larsa (Leucyl-tRNA synthetase a), Danio rerio [E7F9F1]

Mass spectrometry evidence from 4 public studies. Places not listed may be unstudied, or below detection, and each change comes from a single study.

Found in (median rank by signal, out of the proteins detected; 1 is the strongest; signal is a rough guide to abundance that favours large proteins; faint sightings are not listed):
• larva — #480 of 1300 (1 study)
• larval trunk — #1400 of 5700 (1 study)
• endothelial cells — #1200 of 2000 (1 study)
• ventricle — #2100 of 5000 (1 study)
• atrium — #2400 of 5300 (1 study)